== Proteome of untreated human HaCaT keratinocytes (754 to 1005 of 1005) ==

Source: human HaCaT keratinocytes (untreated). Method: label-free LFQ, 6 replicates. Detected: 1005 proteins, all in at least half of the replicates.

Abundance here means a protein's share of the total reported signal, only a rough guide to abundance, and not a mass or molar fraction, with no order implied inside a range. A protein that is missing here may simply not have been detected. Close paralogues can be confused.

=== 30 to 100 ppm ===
ABCE1 [P61221]
ACADVL [P49748]
ACIN1 [Q9UKV3]
ACP1 [P24666]
ACSL3 [O95573]
AIP [O00170]
AKR1B1 [P15121]
AKR1C3 [P42330]
ALCAM [Q13740]
ALDH3A1 [P30838]
ARPC5 [O15511]
ARPC5L [Q9BPX5]
ATP2A2 [P16615]
ATP5PB [P24539]
ATP6V1G1 [O75348]
BUB3 [O43684]
CALB2 [P22676]
CALU [O43852]
CBX5 [P45973]
CCAR2 [Q8N163]
CCDC6 [Q16204]
CDA [P32320]
CDC5L [Q99459]
CHMP4B [Q9H444]
CHTOP [Q9Y3Y2]
COPG1 [Q9Y678]
CPNE1 [Q99829]
CTNNB1 [P35222]
CUTA [O60888]
DBNL [Q9UJU6]
DCTN2 [Q13561]
DCTPP1 [Q9H773]
DDX46 [A0A0C4DG89]
DKFZp686J1372 [Q5HYB6]
DNAJB1 [P25685]
DNAJC9 [Q8WXX5]
DNPH1 [O43598]
DYNLRB1/DYNLRB2 [Q9NP97]
EDC4 [Q6P2E9]
EEF1E1 [O43324]
EFTUD2 [Q15029]
EHD4 [Q9H223]
EIF3B [P55884]
EIF3E [P60228]
EIF3F [O00303]
EIF3G [O75821]
EIF4A3 [P38919]
EPCAM [P16422]
ESD [P10768]
F11R [Q9Y624]
FAM120A [Q9NZB2]
FAM83H [Q6ZRV2]
FARSA [Q9Y285]
FBP1 [P09467]
FDXR [P22570]
FKBP2 [P26885]
FLG [P20930]
FXR1 [P51114]
GLOD4 [Q9HC38]
GNG12 [Q9UBI6]
GPD2 [P43304]
GSR [P00390]
HDLBP [Q00341]
HIBADH [P31937]
HMGB3 [O15347]
HMGN2 [P05204]
HP1BP3 [Q5SSJ5]
HSDL2 [Q6YN16]
IARS1 [P41252]
IGF2BP3 [O00425]
IPO5 [O00410]
ITGA2 [P17301]
JPT2 [Q9H910]
KRT10 [P13645]
LUC7L2 [Q9Y383]
MARCKS [P29966]
MAT2A [P31153]
MAT2B [Q9NZL9]
MCM5 [P33992]
MCM6 [Q14566]
MKI67 [P46013]
MRRF [Q96E11]
MTAP [Q13126]
MYO1C [O00159]
NDUFA8 [P51970]
NDUFB10 [O96000]
NPEPPS [P55786]
PAK2 [Q13177]
PDLIM4 [P50479]
PEA15 [Q15121]
PFDN5 [Q99471]
PIN1 [Q13526]
PMPCA [Q10713]
PNP [P00491]
PPIL1 [Q9Y3C6]
PPM1G [O15355]
PPP2CA/PPP2CB [P67775]
PRKDC [P78527]
PRPF40A [O75400]
PRPS2/PRPS1 [P11908]
PSMA3 [P25788]
PSMC1 [P62191]
PSMC2 [P35998]
PSMC4 [P43686]
PSMC5 [P62195]
PSMD11 [O00231]
RAB14 [P61106]
RAB1A [P62820]
RAB21 [Q9UL25]
RAB5C [P51148]
RBBP4 [Q09028]
RBM14 [Q96PK6]
RCN1 [Q15293]
RPN2 [P04844]
RSL1D1 [O76021]
SAFB [Q15424]
SERPINB6 [P35237]
SF3A2 [Q15428]
SF3A3 [Q12874]
SF3B1 [O75533]
SF3B3 [Q15393]
SMC4 [Q9NTJ3]
SNRPB2 [P08579]
SNW1 [Q13573]
SNX12 [Q9UMY4]
SPATS2L [Q9NUQ6]
SRSF11 [Q05519]
STK24/STK26 [Q9Y6E0]
TFRC [P02786]
TGFBI [Q15582]
TMEM109 [Q9BVC6]
TOM1L2 [Q6ZVM7]
TOMM22 [Q9NS69]
TOMM34 [Q15785]
TPD52 [P55327]
TRAP1 [Q12931]
UBAP2L [Q14157]
UGDH [O60701]
UPF1 [Q92900]
UQCRB [P14927]
UQCRC2 [P22695]
VSNL1 [P62760]
YARS1 [P54577]

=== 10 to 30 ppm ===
ADAR [P55265]
ADH5 [P11766]
AHSA1 [O95433]
AIMP2 [Q13155]
ALDH18A1 [P54886]
ALDH7A1 [P49419]
ARHGAP1 [Q07960]
ARL3 [P36405]
ATAD3A [H0Y2W2]
ATP6V1B2 [P21281]
ATP6V1E1 [P36543]
ATXN2L [Q8WWM7]
BCAM [P50895]
CELF1 [Q92879]
CHD4 [A0A2R8Y212]
CHMP1A [Q9HD42]
CIAPIN1 [Q6FI81]
COPZ1 [P61923]
CSNK2A1/CSNK2A3 [P68400]
CSNK2B [P67870]
CYB5R1 [Q9UHQ9]
CYFIP1/CYFIP2 [Q7L576]
DDX19B/DDX19A [Q9UMR2]
DECR1 [Q16698]
DHX15 [O43143]
DLAT [P10515]
ECI1 [P42126]
EIF2A [Q9BY44]
ERO1A [Q96HE7]
ETF1 [P62495]
GALE [Q14376]
GCN1 [Q92616]
GPNMB [Q14956]
GTF2I [P78347]
H2AC14/H2AC12/H2AJ/… [Q99878]
HINT2 [Q9BX68]
HUWE1 [Q7Z6Z7]
IARS2 [Q9NSE4]
IDH3B [O43837]
LAP3 [P28838]
LARS1 [Q9P2J5]
LIN7C [Q9NUP9]
LSM5 [Q9Y4Y9]
LSM8 [O95777]
LYPLA1 [O75608]
MANF [P55145]
MCTS1/MCTS2 [Q9ULC4]
METAP1 [P53582]
MGST3 [O14880]
MTCH2 [Q9Y6C9]
MYO18A [Q92614]
NME1 [P15531]
NMU [P48645]
NOP56 [O00567]
NSUN2 [Q08J23]
NUCB1 [Q02818]
PDCD5 [O14737]
PDXK [O00764]
PHPT1 [Q9NRX4]
PITPNB [P48739]
PKP2 [Q99959]
PLPBP [O94903]
PNN [Q9H307]
PPME1 [Q9Y570]
PRMT5 [O14744]
PRPF8 [Q6P2Q9]
PRXL2A [Q9BRX8]
PSMD5 [Q16401]
PSMD6 [Q15008]
PSMD9 [O00233]
PSME3 [P61289]
PSPC1 [Q8WXF1]
PUF60 [Q9UHX1]
PXN [P49023]
QARS1 [P47897]
RALA [P11233]
RNPS1 [Q15287]
SH3GLB2 [Q9NR46]
SHMT1 [P34896]
SKP1 [P63208]
SLC1A5 [Q15758]
SLC25A24 [Q6NUK1]
SMC3 [Q9UQE7]
SMS [P52788]
SMU1 [Q2TAY7]
SNX1 [Q13596]
SRRM2 [Q9UQ35]
SRSF9 [Q13242]
STOML2 [Q9UJZ1]
TNC [P24821]
TOP1 [P11387]
TOR1AIP1 [Q5JTV8]
TRA2A [Q13595]
TTLL12 [Q14166]
TWF2 [Q6IBS0]
UBE2M [P61081]
VPS35 [Q96QK1]
XRN2 [Q9H0D6]

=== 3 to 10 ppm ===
AP1B1/AP2B1 [Q10567]
ATP5MF [P56134]
BCCIP [Q9P287]
BID [P55957]
COPE [O14579]
DSC3 [Q14574]
ESRP1 [Q6NXG1]
MAP2K2/MAP2K1 [P36507]
MTA2 [O94776]
PDHB [P11177]
RRS1 [Q15050]